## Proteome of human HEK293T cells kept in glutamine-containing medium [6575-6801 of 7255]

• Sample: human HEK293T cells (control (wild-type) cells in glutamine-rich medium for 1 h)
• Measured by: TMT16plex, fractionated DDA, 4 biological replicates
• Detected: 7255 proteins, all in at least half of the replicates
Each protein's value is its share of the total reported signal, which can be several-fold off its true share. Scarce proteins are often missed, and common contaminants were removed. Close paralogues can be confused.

6575. PSMB9 (Proteasome subunit beta type-9)	3.2 ppm
6576. NDUFB1 (NADH dehydrogenase [ubiquinone] 1 beta subcomplex subunit 1)	3.2 ppm
6577. FKBP7 (Peptidyl-prolyl cis-trans isomerase FKBP7)	3.2 ppm
6578. CCNDBP1 (Cyclin-D1-binding protein 1)	3.2 ppm
6579. DNAAF2 (Protein kintoun)	3.2 ppm
6580. NEIL2 (Endonuclease 8-like 2)	3.2 ppm
6581. FAM221A (Protein FAM221A)	3.2 ppm
6582. TRAF5 (TNF receptor-associated factor 5)	3.2 ppm
6583. DIPK1A (Divergent protein kinase domain 1A)	3.2 ppm
6584. ZNF589 (Zinc finger protein 589)	3.2 ppm
6585. CNTLN (Centlein)	3.2 ppm
6586. CHRAC1 (Chromatin accessibility complex protein 1)	3.2 ppm
6587. GALNT11 (Polypeptide N-acetylgalactosaminyltransferase 11)	3.2 ppm
6588. DENND11 (DENN domain-containing protein 11)	3.2 ppm
6589. SSH2 (Protein phosphatase Slingshot homolog 2)	3.2 ppm
6590. NRSN2 (Neurensin-2)	3.2 ppm
6591. NUDT22 (Uridine diphosphate glucose pyrophosphatase NUDT22)	3.2 ppm
6592. ZBED4 (Zinc finger BED domain-containing protein 4)	3.2 ppm
6593. USP6NL (USP6 N-terminal-like protein)	3.2 ppm
6594. ANTKMT (Adenine nucleotide translocase lysine N-methyltransferase)	3.2 ppm
6595. AGRN (Agrin)	3.2 ppm
6596. HEATR5A (HEAT repeat-containing protein 5A)	3.2 ppm
6597. TCF4 (Transcription factor 4)	3.2 ppm
6598. COMP (Cartilage oligomeric matrix protein)	3.2 ppm
6599. C2CD2L (Phospholipid transfer protein C2CD2L)	3.1 ppm
6600. DUSP14 (Dual specificity protein phosphatase 14)	3.1 ppm
6601. GRAMD1A (Protein Aster-A)	3.1 ppm
6602. GALNT12 (Polypeptide N-acetylgalactosaminyltransferase 12)	3.1 ppm
6603. SETMAR (Histone-lysine N-methyltransferase SETMAR)	3.1 ppm
6604. TXNIP (Thioredoxin-interacting protein)	3.1 ppm
6605. XPR1 (Solute carrier family 53 member 1)	3.1 ppm
6606. MAN2A2 (Alpha-mannosidase 2x)	3.1 ppm
6607. INPP5K (Inositol polyphosphate 5-phosphatase K)	3.1 ppm
6608. TUSC1 (Tumor suppressor candidate gene 1 protein)	3.1 ppm
6609. ROGDI (Protein rogdi homolog)	3.1 ppm
6610. TEX2 (Testis-expressed protein 2)	3.1 ppm
6611. NAB2 (NGFI-A-binding protein 2)	3.1 ppm
6612. AJUBA (LIM domain-containing protein ajuba)	3.1 ppm
6613. ANKRD26 (Ankyrin repeat domain-containing protein 26)	3.1 ppm
6614. ACD (Adrenocortical dysplasia protein homolog)	3.1 ppm
6615. TTC9C (Tetratricopeptide repeat protein 9C)	3.1 ppm
6616. LAMA1 (Laminin subunit alpha-1)	3.1 ppm
6617. DGKQ (Diacylglycerol kinase theta)	3.1 ppm
6618. TMEM141 (Transmembrane protein 141)	3 ppm
6619. PITPNC1 (Cytoplasmic phosphatidylinositol transfer protein 1)	3 ppm
6620. TP73 (Tumor protein p73)	3 ppm
6621. TXNRD3 (Thioredoxin reductase 3)	3 ppm
6622. CUL9 (Cullin-9)	3 ppm
6623. PPP1R12C (Protein phosphatase 1 regulatory subunit 12C)	3 ppm
6624. FLYWCH1 (FLYWCH-type zinc finger-containing protein 1)	3 ppm
6625. FBXL6 (F-box/LRR-repeat protein 6)	3 ppm
6626. MPHOSPH9 (M-phase phosphoprotein 9)	3 ppm
6627. ITGB3BP (Centromere protein R)	3 ppm
6628. KLHDC3 (Kelch domain-containing protein 3)	3 ppm
6629. INTS6L (Integrator complex subunit 6-like)	3 ppm
6630. CCNE1 (G1/S-specific cyclin-E1)	3 ppm
6631. RTTN (Rotatin)	3 ppm
6632. VPS37B (Vacuolar protein sorting-associated protein 37B)	3 ppm
6633. ZNF593 (Zinc finger protein 593)	3 ppm
6634. ICA1 (Islet cell autoantigen 1)	3 ppm
6635. RAB39B (Ras-related protein Rab-39B)	2.9 ppm
6636. SORBS1 (Sorbin and SH3 domain-containing protein 1)	2.9 ppm
6637. TMCC3 (Transmembrane and coiled-coil domain protein 3)	2.9 ppm
6638. COBL (Protein cordon-bleu)	2.9 ppm
6639. CACNB3 (Voltage-dependent L-type calcium channel subunit beta-3)	2.9 ppm
6640. TFPI2 (Tissue factor pathway inhibitor 2)	2.9 ppm
6641. HPS3 (BLOC-2 complex member HPS3)	2.9 ppm
6642. SNX14 (Sorting nexin-14)	2.9 ppm
6643. PTS (6-pyruvoyl tetrahydrobiopterin synthase)	2.9 ppm
6644. NDEL1 (Nuclear distribution protein nudE-like 1)	2.9 ppm
6645. DPH7 (Diphthine methyltransferase)	2.9 ppm
6646. ATP8A1 (Phospholipid-transporting ATPase IA)	2.9 ppm
6647. FAM193A (Protein FAM193A)	2.9 ppm
6648. ZMYND19 (Zinc finger MYND domain-containing protein 19)	2.9 ppm
6649. TSPYL2 (Testis-specific Y-encoded-like protein 2)	2.9 ppm
6650. ATN1 (Atrophin-1)	2.9 ppm
6651. SMUG1 (Single-strand selective monofunctional uracil DNA glycosylase)	2.9 ppm
6652. CENPM (Centromere protein M)	2.9 ppm
6653. ZC3H3 (Zinc finger CCCH domain-containing protein 3)	2.9 ppm
6654. ARLN (Sarcoplasmic/endoplasmic reticulum calcium ATPase regulator ARLN)	2.9 ppm
6655. PWWP2A (PWWP domain-containing protein 2A)	2.9 ppm
6656. SMARCA2 (SWI/SNF-related matrix-associated actin-dependent regulator of chromatin subfamily A member 2)	2.9 ppm
6657. SNX8 (Sorting nexin-8)	2.9 ppm
6658. HSP90AB3P (Putative heat shock protein HSP 90-beta-3)	2.9 ppm
6659. ITGB5 (Integrin beta-5)	2.9 ppm
6660. RUSC1 (AP-4 complex accessory subunit RUSC1)	2.9 ppm
6661. SGO1 (Shugoshin 1)	2.9 ppm
6662. ZNF689 (Zinc finger protein 689)	2.9 ppm
6663. CROT (Peroxisomal carnitine O-octanoyltransferase)	2.9 ppm
6664. DOCK9 (Dedicator of cytokinesis protein 9)	2.9 ppm
6665. MUS81 (Structure-specific endonuclease subunit MUS81)	2.8 ppm
6666. KBTBD2 (Kelch repeat and BTB domain-containing protein 2)	2.8 ppm
6667. FHIP2A (FHF complex subunit HOOK interacting protein 2A)	2.8 ppm
6668. TIAM1 (Rho guanine nucleotide exchange factor TIAM1)	2.8 ppm
6669. FIRRM (FIGNL1-interacting regulator of recombination and mitosis)	2.8 ppm
6670. GLCCI1 (Glucocorticoid-induced transcript 1 protein)	2.8 ppm
6671. ZNF131 (Zinc finger protein 131)	2.8 ppm
6672. LIPA (Lysosomal acid lipase/cholesteryl ester hydrolase)	2.8 ppm
6673. SLX4 (Structure-specific endonuclease subunit SLX4)	2.8 ppm
6674. RNF41 (E3 ubiquitin-protein ligase NRDP1)	2.8 ppm
6675. CHD6 (Chromodomain-helicase-DNA-binding protein 6)	2.8 ppm
6676. SEMA4B (Semaphorin-4B)	2.8 ppm
6677. MBTPS2 (Membrane-bound transcription factor site-2 protease)	2.8 ppm
6678. KLRG2 (Killer cell lectin-like receptor subfamily G member 2)	2.8 ppm
6679. STK11 (Serine/threonine-protein kinase STK11)	2.8 ppm
6680. TUBAL3 (Tubulin alpha chain-like 3)	2.7 ppm
6681. LHPP (Phospholysine phosphohistidine inorganic pyrophosphate phosphatase)	2.7 ppm
6682. HOXC9 (Homeobox protein Hox-C9)	2.7 ppm
6683. SESTD1 (SEC14 domain and spectrin repeat-containing protein 1)	2.7 ppm
6684. DDHD1 (Phospholipase DDHD1)	2.7 ppm
6685. CNEP1R1 (Nuclear envelope phosphatase-regulatory subunit 1)	2.7 ppm
6686. FOXD3 (Forkhead box protein D3)	2.7 ppm
6687. TLCD1 (TLC domain-containing protein 1)	2.7 ppm
6688. PDP2 ([Pyruvate dehydrogenase [acetyl-transferring]]-phosphatase 2, mitochondrial)	2.7 ppm
6689. ID1 (DNA-binding protein inhibitor ID-1)	2.7 ppm
6690. HMGN3 (High mobility group nucleosome-binding domain-containing protein 3)	2.7 ppm
6691. CLMN (Calmin)	2.7 ppm
6692. CCPG1 (Cell cycle progression protein 1)	2.7 ppm
6693. CCNL2 (Cyclin-L2)	2.7 ppm
6694. SBF2 (Myotubularin-related protein 13)	2.7 ppm
6695. SLC7A6 (Y+L amino acid transporter 2)	2.7 ppm
6696. NRBP2 (Nuclear receptor-binding protein 2)	2.7 ppm
6697. PGAP4 (GPI-N-acetylgalactosamine transferase PGAP4)	2.7 ppm
6698. WDFY3 (WD repeat and FYVE domain-containing protein 3)	2.7 ppm
6699. CEP112 (Centrosomal protein of 112 kDa)	2.7 ppm
6700. AP5Z1 (AP-5 complex subunit zeta-1)	2.7 ppm
6701. DXO (Decapping and exoribonuclease protein)	2.7 ppm
6702. ACAD10 (Acyl-CoA dehydrogenase family member 10)	2.7 ppm
6703. MRPS18C (Small ribosomal subunit protein bS18m)	2.6 ppm
6704. TECPR1 (Tectonin beta-propeller repeat-containing protein 1)	2.6 ppm
6705. EID1 (EP300-interacting inhibitor of differentiation 1)	2.6 ppm
6706. ABHD6 (Monoacylglycerol lipase ABHD6)	2.6 ppm
6707. PLEKHG4 (Puratrophin-1)	2.6 ppm
6708. BRMS1 (Breast cancer metastasis-suppressor 1)	2.6 ppm
6709. METTL2A (tRNA N(3)-cytidine methyltransferase METTL2A)	2.6 ppm
6710. PTCD2 (Pentatricopeptide repeat-containing protein 2, mitochondrial)	2.6 ppm
6711. MTRES1 (Mitochondrial transcription rescue factor 1)	2.6 ppm
6712. SVIP (Small VCP/p97-interacting protein)	2.6 ppm
6713. ZSWIM8 (Zinc finger SWIM domain-containing protein 8)	2.6 ppm
6714. TCEANC2 (Transcription elongation factor A N-terminal and central domain-containing protein 2)	2.6 ppm
6715. ITGB1BP1 (Integrin beta-1-binding protein 1)	2.6 ppm
6716. SREK1IP1 (Protein SREK1IP1)	2.6 ppm
6717. ZNF664 (Zinc finger protein 664)	2.6 ppm
6718. LRP6 (Low-density lipoprotein receptor-related protein 6)	2.6 ppm
6719. IBTK (Inhibitor of Bruton tyrosine kinase)	2.6 ppm
6720. HOXB6 (Homeobox protein Hox-B6)	2.6 ppm
6721. COCH (Cochlin)	2.6 ppm
6722. TBC1D12 (TBC1 domain family member 12)	2.6 ppm
6723. RPL26L1 (Ribosomal protein uL24-like)	2.5 ppm
6724. SNTB1 (Beta-1-syntrophin)	2.5 ppm
6725. SLFN5 (Schlafen family member 5)	2.5 ppm
6726. TMEM178B (Transmembrane protein 178B)	2.5 ppm
6727. ARMC5 (Armadillo repeat-containing protein 5)	2.5 ppm
6728. RGP1 (RAB6A-GEF complex partner protein 2)	2.5 ppm
6729. SPRYD4 (SPRY domain-containing protein 4)	2.5 ppm
6730. KHNYN (Protein KHNYN)	2.5 ppm
6731. EVI5L (EVI5-like protein)	2.5 ppm
6732. RNF31 (E3 ubiquitin-protein ligase RNF31)	2.5 ppm
6733. MAP4K3 (Mitogen-activated protein kinase kinase kinase kinase 3)	2.5 ppm
6734. TADA2A (Transcriptional adapter 2-alpha)	2.5 ppm
6735. SPARC (SPARC)	2.5 ppm
6736. KIRREL1 (Kin of IRRE-like protein 1)	2.5 ppm
6737. KLF4 (Krueppel-like factor 4)	2.5 ppm
6738. NKD2 (Protein naked cuticle homolog 2)	2.5 ppm
6739. MCPH1 (Microcephalin)	2.5 ppm
6740. INO80C (INO80 complex subunit C)	2.5 ppm
6741. ZBTB9 (Zinc finger and BTB domain-containing protein 9)	2.5 ppm
6742. KIF18A (Kinesin-like protein KIF18A)	2.5 ppm
6743. CASP10 (Caspase-10)	2.5 ppm
6744. NRP1 (Neuropilin-1)	2.5 ppm
6745. ZNF579 (Zinc finger protein 579)	2.5 ppm
6746. SRRD (SRR1-like protein)	2.5 ppm
6747. C1orf226 (Uncharacterized protein C1orf226)	2.5 ppm
6748. BCL7B (B-cell CLL/lymphoma 7 protein family member B)	2.5 ppm
6749. UNKL (Putative E3 ubiquitin-protein ligase UNKL)	2.5 ppm
6750. FBXO2 (F-box only protein 2)	2.5 ppm
6751. BCAR3 (Breast cancer anti-estrogen resistance protein 3)	2.5 ppm
6752. LIN52 (Protein lin-52 homolog)	2.4 ppm
6753. APBB2 (Amyloid beta precursor protein binding family B member 2)	2.4 ppm
6754. ZNF713 (Zinc finger protein 713)	2.4 ppm
6755. ACTR3B (Actin-related protein 3B)	2.4 ppm
6756. PCGF2 (Polycomb group RING finger protein 2)	2.4 ppm
6757. AFF1 (AF4/FMR2 family member 1)	2.4 ppm
6758. ZKSCAN8 (Zinc finger protein with KRAB and SCAN domains 8)	2.4 ppm
6759. GTF2H3 (General transcription factor IIH subunit 3)	2.4 ppm
6760. BBS9 (Protein PTHB1)	2.4 ppm
6761. ATG2A (Autophagy-related protein 2 homolog A)	2.4 ppm
6762. GON7 (EKC/KEOPS complex subunit GON7)	2.4 ppm
6763. SEC61G (Protein transport protein Sec61 subunit gamma)	2.4 ppm
6764. LIPT2 (Octanoyl-[acyl-carrier-protein]:protein N-octanoyltransferase LIPT2, mitochondrial)	2.4 ppm
6765. WNK3 (Serine/threonine-protein kinase WNK3)	2.4 ppm
6766. FAM89A (Protein FAM89A)	2.4 ppm
6767. ZKSCAN4 (Zinc finger protein with KRAB and SCAN domains 4)	2.4 ppm
6768. CIC (Protein capicua homolog)	2.4 ppm
6769. PPP2R5B (Serine/threonine-protein phosphatase 2A 56 kDa regulatory subunit beta isoform)	2.4 ppm
6770. IGFBP3 (Insulin-like growth factor-binding protein 3)	2.4 ppm
6771. WT1 (Wilms tumor protein)	2.4 ppm
6772. GALNT10 (Polypeptide N-acetylgalactosaminyltransferase 10)	2.4 ppm
6773. FGF2 (Fibroblast growth factor 2)	2.4 ppm
6774. RAB28 (Ras-related protein Rab-28)	2.3 ppm
6775. BORCS8 (BLOC-1-related complex subunit 8)	2.3 ppm
6776. TCHP (Trichoplein keratin filament-binding protein)	2.3 ppm
6777. CDC25A (M-phase inducer phosphatase 1)	2.3 ppm
6778. RAD51B (DNA repair protein RAD51 homolog 2)	2.3 ppm
6779. ZNF410 (Zinc finger protein 410)	2.3 ppm
6780. NTN1 (Netrin-1)	2.3 ppm
6781. RPP21 (Ribonuclease P protein subunit p21)	2.3 ppm
6782. STK17B (Serine/threonine-protein kinase 17B)	2.3 ppm
6783. AP5S1 (AP-5 complex subunit sigma-1)	2.3 ppm
6784. ZNF408 (Zinc finger protein 408)	2.3 ppm
6785. FLVCR1 (Choline/ethanolamine transporter FLVCR1)	2.3 ppm
6786. POMT2 (Protein O-mannosyl-transferase 2)	2.3 ppm
6787. ROR2 (Tyrosine-protein kinase transmembrane receptor ROR2)	2.3 ppm
6788. HCFC2 (Host cell factor 2)	2.3 ppm
6789. FAM234B (Protein FAM234B)	2.3 ppm
6790. ASXL2 (Putative Polycomb group protein ASXL2)	2.3 ppm
6791. RPGR (X-linked retinitis pigmentosa GTPase regulator)	2.3 ppm
6792. PIAS2 (E3 SUMO-protein ligase PIAS2)	2.3 ppm
6793. CCND2 (G1/S-specific cyclin-D2)	2.3 ppm
6794. TMEM97 (Sigma intracellular receptor 2)	2.3 ppm
6795. ODF2 (Outer dense fiber protein 2)	2.3 ppm
6796. TNRC6C (Trinucleotide repeat-containing gene 6C protein)	2.3 ppm
6797. PTPRA (Receptor-type tyrosine-protein phosphatase alpha)	2.3 ppm
6798. LIN37 (Protein lin-37 homolog)	2.2 ppm
6799. AMPH (Amphiphysin)	2.2 ppm
6800. THUMPD2 (U6 snRNA (guanine-N(2))-methyltransferase THUMPD2)	2.2 ppm
6801. UGGT2 (UDP-glucose:glycoprotein glucosyltransferase 2)	2.2 ppm